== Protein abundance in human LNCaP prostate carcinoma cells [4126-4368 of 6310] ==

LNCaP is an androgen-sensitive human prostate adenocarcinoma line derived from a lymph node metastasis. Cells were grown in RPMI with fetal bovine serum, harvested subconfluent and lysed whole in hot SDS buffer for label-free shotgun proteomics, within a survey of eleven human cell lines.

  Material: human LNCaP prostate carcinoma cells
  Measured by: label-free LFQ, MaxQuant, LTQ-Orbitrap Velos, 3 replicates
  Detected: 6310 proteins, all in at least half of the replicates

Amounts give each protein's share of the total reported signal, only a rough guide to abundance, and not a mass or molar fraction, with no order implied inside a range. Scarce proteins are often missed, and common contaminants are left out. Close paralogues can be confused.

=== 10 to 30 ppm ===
  AAGAB
  AAK1
  ACAD11
  ACYP1
  AFG2B
  AGPAT1
  ANKMY2
  AP2S1
  ARHGAP6
  ASCC2
  ATG5
  ATM
  ATP6V0A2
  ATP6V1F
  ATXN3
  B4DNA3 – Adenylyl cyclase-associated protein
  BBX
  BNIP3
  BSDC1
  C3orf26
  CAAP1
  CABIN1
  CACTIN
  CASP6
  CDK17
  CHAF1A
  CIAO2B
  CLASRP
  CLP1
  CMIP
  COX11
  CRBN
  CRYZL1
  DCP2
  DERA
  DGKE
  DGUOK
  DOCK9
  DSC2
  DUS2
  DUSP23
  DYNLT1
  DYRK1A
  ECSIT
  EIF4EBP1
  EIPR1
  ELF2
  ELMO3
  ELP3
  EPN1
  FAHD2A/FAHD2B
  FEM1B
  FLYWCH2
  FNDC3B
  FPGT
  FRG1
  FUT8
  GBA2
  GCHFR
  GID8
  GLE1
  GPAT4
  GPATCH4
  GPSM1
  GSPT2
  HDAC3
  HDAC8
  HIGD2A
  HMG20B
  HS2ST1
  IBTK
  IFI35
  IFRD1
  IFT140
  IFT57
  IFT81
  INF2
  INTS11
  IRF2BP2
  ISCA1
  JMJD1C
  KDM2A
  KDM4A
  KIF20B
  LARP1B
  LETMD1
  LIN7A
  LLGL1
  LRRC8A
  LRRC8E
  LRRFIP2
  LSM1
  MALSU1
  MAP4K4
  MAPK9
  MAPKAPK3
  MARCHF6
  MARCKSL1
  MCRS1
  MEAK7
  MED18
  METTL13
  METTL15
  MFF
  MGA
  MIDEAS
  MIEN1
  MIGA2
  MOCOS
  MPP2
  MPV17
  MRPL18
  MT-ND4
  MTMR1
  MTR
  MVK
  MYD88
  MYL6B
  NAA20
  NBEAL1
  NBEAL2
  NCAPG
  NDUFA4L2
  NEDD4L
  NEIL2
  NISCH
  NQO2
  NR2F6
  NRM
  NTHL1
  NTMT1
  OSCP1
  P4HA2
  PATL1
  PBXIP1
  PCGF6
  PDK3
  PEX11B
  PFDN4
  PHAF1
  PICK1
  PIGK
  PIH1D1
  PIKFYVE
  PINX1
  PISD
  PLP2
  PLPP5
  POLI
  POLR1D
  POLR2D
  POMGNT1
  PPFIBP2
  PPP1CC
  PPP1R3D
  PREPL
  PRMT9
  PRRC2B
  PTS
  PXN
  QTRT1
  RABL2A/RABL2B
  RAD17
  RALBP1
  RBM45
  RIC8A
  RICTOR
  RIMOC1
  RIOK2
  RPIA
  RPL37
  RPL39/RPL39P5
  RPP25L
  RPRD2
  RRAGA
  RREB1
  RRM2
  RTN1
  RXRB
  SCAF11
  SCAI
  SCYL3
  SDCBP
  SDF2
  SERINC1
  SETDB1
  SEZ6L2
  SFSWAP
  SFT2D3
  SGMS1
  SI
  SLC30A1
  SLC30A5
  SMG5
  SNAP29
  SNRNP27
  SNTA1
  SNX30
  SPIRE1
  SPNS1
  SRBD1
  SULT2B1
  SYF2
  SYTL1
  TAB1
  TBCC
  TBX3
  TEAD1
  TGFBRAP1
  TLK1
  TMEM147
  TMEM179B
  TMEM263
  TNFRSF10B
  TRAF4
  TRAPPC2L
  TRIM68
  TRMT61B
  TRPS1
  TSEN15
  TUBB6
  TUBGCP4
  TUT1
  UACA
  UBAC2
  UBE2R2
  UBL7
  UBP1
  UBR3
  UIMC1
  UNC13B
  VPS8
  WAPL
  WDHD1
  WDR44
  WIZ
  YIPF6
  YTHDF1
  ZC3H7B
  ZDHHC17
  ZFAND1
  ZNF830
  ZYG11B